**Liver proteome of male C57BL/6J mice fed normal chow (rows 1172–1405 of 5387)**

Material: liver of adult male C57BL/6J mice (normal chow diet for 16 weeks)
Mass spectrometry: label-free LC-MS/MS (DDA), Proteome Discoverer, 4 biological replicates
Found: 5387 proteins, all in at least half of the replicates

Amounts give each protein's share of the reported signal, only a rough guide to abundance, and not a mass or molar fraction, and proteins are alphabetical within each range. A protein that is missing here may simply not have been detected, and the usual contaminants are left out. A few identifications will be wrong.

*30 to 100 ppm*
gene,description
Abcc6,ATP-binding cassette sub-family C member 6
Abcf1,ATP-binding cassette sub-family F member 1
Abhd11,sn-1-specific diacylglycerol lipase ABHD11
Acnat1,Acyl-coenzyme A amino acid N-acyltransferase 1
Acot12,Acetyl-coenzyme A thioesterase
Acp1,Low molecular weight phosphotyrosine protein phosphatase
Acsf3,"Malonate--CoA ligase ACSF3, mitochondrial"
Actr1a,Alpha-centractin
Adh4,All-trans-retinol dehydrogenase [NAD(+)] ADH4
Adsl,Adenylosuccinate lyase
Adss2,Adenylosuccinate synthetase isozyme 2
Afdn,"Afadin, adherens junction formation factor"
Agk,"Acylglycerol kinase, mitochondrial"
Agpat2,1-acyl-sn-glycerol-3-phosphate acyltransferase
Akr1e2,"1,5-anhydro-D-fructose reductase"
Aldh16a1,Aldehyde dehydrogenase family 16 member A1
Aldoc,Fructose-bisphosphate aldolase C
Ambp,Protein AMBP
Amt,"Aminomethyltransferase, mitochondrial"
Anxa11,Annexin A11
Ap1g1,AP-1 complex subunit gamma-1
Ap3d1,AP-3 complex subunit delta-1
Apmap,Adipocyte plasma membrane-associated protein
Apoa4,Apolipoprotein A-IV
Aqp1,Aquaporin-1
Asah1,ceramidase
Aspg,60 kDa lysophospholipase
Atg3,Ubiquitin-like-conjugating enzyme ATG3
Atp13a1,Endoplasmic reticulum transmembrane helix translocase
Auh,AU RNA binding protein/enoyl-coenzyme A hydratase
Bag3,BCL2-associated athanogene 3
Blmh,Bleomycin hydrolase
Btf3l4,Transcription factor BTF3
Bzw1,Basic leucine zipper and W2 domains 1
C8a,Complement component C8 alpha chain
Cad,Multifunctional protein CAD
Capn2,Calpain-2 catalytic subunit
Carhsp1,Calcium regulated heat stable protein 1
Casp3,Caspase-3
Ccdc124,Coiled-coil domain-containing protein 124
Ccdc47,PAT complex subunit CCDC47
Cdc42bpb,non-specific serine/threonine protein kinase
Cdv3,Protein CDV3
Cers2,Ceramide synthase 2
Clic1,Chloride intracellular channel protein
Clpp,"ATP-dependent Clp protease proteolytic subunit, mitochondrial"
Cope,Coatomer subunit epsilon
Copz1,Coatomer subunit zeta
Coq6,"Ubiquinone biosynthesis monooxygenase COQ6, mitochondrial"
Coq7,"NADPH-dependent 3-demethoxyubiquinone 3-hydroxylase, mitochondrial"
Cotl1,Cotl1 protein
Cox5a,"Cytochrome c oxidase subunit 5A, mitochondrial"
Creg1,Protein CREG1
Crk,Adapter molecule crk
Cryl1,L-gulonate 3-dehydrogenase
Ctnnd1,"Catenin (cadherin associated protein), delta 1"
Ctsh,Pro-cathepsin H
Cul1,Cullin family profile domain-containing protein
Cul2,MKIAA4106 protein
Cyfip1,Cytoplasmic FMR1-interacting protein 1
Dera,Deoxyribose-phosphate aldolase
Dhcr24,Delta(24)-sterol reductase
Diaph1,Diaphanous related formin 1
Dnaja3,"DnaJ homolog subfamily A member 3, mitochondrial"
Dpp7,Dipeptidyl peptidase 2
Efhd2,EF hand domain containing 2
Ehd1,EH domain-containing protein 1
Eif2s3x,protein-synthesizing GTPase
Eif3d,Eukaryotic translation initiation factor 3 subunit D
Eif3i,Eukaryotic translation initiation factor 3 subunit I
Eif3m,Eukaryotic translation initiation factor 3 subunit M
Eif4a2,ATP-dependent RNA helicase
Eif6,Eukaryotic translation initiation factor 6
Elavl1,ELAV-like protein 1
Emc1,ER membrane protein complex subunit 1
Eml2,Echinoderm microtubule-associated protein-like 2
Endog,"Endonuclease G, mitochondrial"
Epb41,Protein 4.1
Epn1,Epsin-1
Eps15,Epidermal growth factor receptor pathway substrate 15
Erc1,ELKS/RAB6-interacting/CAST family member 1
Erp29,Endoplasmic reticulum resident protein 29
Fabp4,"Fatty acid-binding protein, adipocyte"
Fahd2a,"Oxaloacetate tautomerase Fahd2a, mitochondrial"
FAM120A,Constitutive coactivator of PPAR-gamma-like protein 1
fau,Fau protein
Fermt2,PH domain-containing protein
Fkbp3,peptidylprolyl isomerase
G3bp2,Ras GTPase-activating protein-binding protein 2
Gart,Trifunctional purine biosynthetic protein adenosine-3
Gchfr,GTP cyclohydrolase 1 feedback regulatory protein
Gcsh,"Glycine cleavage system H protein, mitochondrial"
Gfm1,"Elongation factor G, mitochondrial"
Gm20547,Complement C2
Gng12,Guanine nucleotide-binding protein subunit gamma
Gps1,G protein pathway suppressor 1
Gripap1,GRIP1-associated protein 1
Gusb,Beta-glucuronidase
H1-4,Histone H1.4
H2-Q10,"H-2 class I histocompatibility antigen, Q10 alpha chain"
Hnrnpd,Heterogeneous nuclear ribonucleoprotein D0
Hsd17b6,17-beta-hydroxysteroid dehydrogenase type 6
Hsd17b7,3-keto-steroid reductase/17-beta-hydroxysteroid dehydrogenase 7
Hspb1,Heat shock protein beta-1
Huwe1,HECT-type E3 ubiquitin transferase
Igbp1,Immunoglobulin-binding protein 1
Iigp1c,Interferon-gamma-inducible GTPase Ifgga2 protein
Impa1,Inositol-1-monophosphatase
Impdh2,Inosine-5'-monophosphate dehydrogenase
Ipo7,Importin-7
Itih1,Inter-alpha-trypsin inhibitor heavy chain H1
Itih2,Inter-alpha-trypsin inhibitor heavy chain H2
Lima1,LIM domain and actin-binding protein 1
LOC665622,Histone H2B
Lpcat3,Lysophospholipid acyltransferase 5
Lrpap1,Alpha-2-macroglobulin receptor-associated protein
Lrrc47,Leucine rich repeat containing 47
Luc7l2,Putative RNA-binding protein Luc7-like 2
M6pr,MRH domain-containing protein
Marcks,Myristoylated alanine-rich C-kinase substrate
Mif,Macrophage migration inhibitory factor
Mrc1,Macrophage mannose receptor 1
Mrps27,Small ribosomal subunit protein mS27
Mtpn,Myotrophin
Naa15,"N(alpha)-acetyltransferase 15, NatA auxiliary subunit"
Naglu,Naglu
Nags,"N-acetylglutamate synthase, mitochondrial"
Nap1l4,Nucleosome assembly protein 1-like 4
Nat2,Arylamine N-acetyltransferase 2
Ndufa8,NADH dehydrogenase [ubiquinone] 1 alpha subcomplex subunit 8
Ndufb4,NADH dehydrogenase [ubiquinone] 1 beta subcomplex subunit 4
Ndufb8,"NADH dehydrogenase [ubiquinone] 1 beta subcomplex subunit 8, mitochondrial"
Ndufs7,"NADH dehydrogenase [ubiquinone] iron-sulfur protein 7, mitochondrial"
Nedd4,E3 ubiquitin-protein ligase NEDD4
Nln,"Neurolysin, mitochondrial"
Nmi,N-myc-interactor
Nmt1,Glycylpeptide N-tetradecanoyltransferase 1
Npepps,Puromycin-sensitive aminopeptidase
Numa1,Nuclear mitotic apparatus protein 1
Ogfr,Opioid growth factor receptor
Osbp,Oxysterol-binding protein 1
Osbpl1a,Oxysterol-binding protein-related protein 1
Otub1,Ubiquitin thioesterase OTUB1
Oxsr1,Serine/threonine-protein kinase OSR1
Pabpc4,Polyadenylate-binding protein
Pacsin3,Protein kinase C and casein kinase substrate in neurons protein 3
Pals2,Mpp6 protein
Pcbp2,Poly(rC)-binding protein 2
Pctp,Phosphatidylcholine transfer protein
Pdcd4,Programmed cell death protein 4
Pdlim1,PDZ and LIM domain protein 1
Pdlim5,PDZ and LIM domain protein 5
Pepd,Xaa-Pro dipeptidase
Pfkl,"ATP-dependent 6-phosphofructokinase, liver type"
Pgp,Glycerol-3-phosphate phosphatase
Phyhd1,Phytanoyl-CoA dioxygenase domain containing 1
Pigr,Polymeric immunoglobulin receptor
Pitrm1,"Presequence protease, mitochondrial"
Plaa,Phospholipase A-2-activating protein
Pmpca,Mitochondrial-processing peptidase subunit alpha
Pmpcb,Mitochondrial-processing peptidase subunit beta
Pnpt1,polyribonucleotide nucleotidyltransferase
Ppfia1,Liprin-alpha 1
Ppp5c,Serine/threonine-protein phosphatase 5
Prex1,"Phosphatidylinositol-3,4, 5-trisphosphate-dependent Rac exchange factor 1"
Prrc1,Protein PRRC1
Psmd9,26S proteasome non-ATPase regulatory subunit 9
Ptcd3,Small ribosomal subunit protein mS39
Ptges3,Prostaglandin E synthase 3
Ptma,Prothymosin alpha
Ran,GTP-binding nuclear protein Ran
Rbp4,Retinol-binding protein 4
Rdh11,Retinol dehydrogenase 11
Rmdn2,Regulator of microtubule dynamics protein 2
Rnf213,Ring finger protein 213
Rps27,Small ribosomal subunit protein eS27
Samhd1,Deoxynucleoside triphosphate triphosphohydrolase SAMHD1
Scrn3,Secernin-3
Sepsecs,O-phosphoseryl-tRNA(Sec) selenium transferase
Serpinb6a,Serpin domain-containing protein
Serping1,Plasma protease C1 inhibitor
Sf3b2,Splicing factor 3B subunit 2
Sfxn2,Sidoreflexin
Sgpl1,MKIAA1252 protein
Shtn1,Shootin-1
Sigmar1,Sigma non-opioid intracellular receptor 1
Skp1,S-phase kinase-associated protein 1
Slc22a1,Solute carrier family 22 member 1
Slc22a18,"Solute carrier family 22 (organic cation transporter), member 18"
Slc25a12,"Electrogenic aspartate/glutamate antiporter SLC25A12, mitochondrial"
Slc25a22,Mitochondrial glutamate carrier 1
Slc26a1,Sulfate anion transporter 1
Slc35a3,"Solute carrier family 35 (UDP-N-acetylglucosamine (UDP-GlcNAc) transporter), member 3"
Slc37a4,"Solute carrier family 37 (glucose-6-phosphate transporter), member 4"
Snap23,Synaptosomal-associated protein
Sntb1,Beta-1-syntrophin
Spag9,JNK-interacting leucine zipper protein long form
Srm,Spermidine synthase
Srrt,Serrate RNA effector molecule homolog
Srsf2,RRM domain-containing protein
Ssb,Lupus La protein homolog
Steap4,Metalloreductase STEAP4
Strap,Serine/threonine kinase receptor associated protein
Sts,Steryl-sulfatase
Stt3b,dolichyl-diphosphooligosaccharide--protein glycotransferase
Sugct,Succinyl-CoA:glutarate CoA-transferase
Sugt1,Protein SGT1 homolog
Sult1b1,Sulfotransferase 1B1
Synj2bp,Synaptojanin-2-binding protein
Tardbp,TAR DNA-binding protein 43
Tfam,"Transcription factor A, mitochondrial"
Thrsp,Thyroid hormone-inducible hepatic protein
Timm50,Mitochondrial import inner membrane translocase subunit TIM50
Tm9sf3,Transmembrane 9 superfamily member
Tmco1,Calcium load-activated calcium channel
Tmed5,Transmembrane emp24 protein transport domain containing 5
Tmem256,Transmembrane protein 256
Tmem30a,Cell cycle control protein 50A
Tmf1,TATA element modulatory factor
Tmpo,Thymopoietin
Tomm22,Mitochondrial import receptor subunit TOM22 homolog
Tor1aip2,Torsin-1A-interacting protein 2
Trappc3,Trafficking protein particle complex subunit
Txndc17,Thioredoxin domain-containing protein 17
Txnrd2,thioredoxin-disulfide reductase
Ube2k,E2 ubiquitin-conjugating enzyme
Uchl3,Ubiquitin carboxyl-terminal hydrolase isozyme L3
Ugt1a9,UDP-glucuronosyltransferase 1A9
Ugt2b35,UDP-glucuronosyltransferase
Urod,Uroporphyrinogen decarboxylase
Usp10,Ubiquitin carboxyl-terminal hydrolase 10
Vtn,Vitronectin
Wdr3,WD repeat-containing protein 3
Zmpste24,CAAX prenyl protease 1 homolog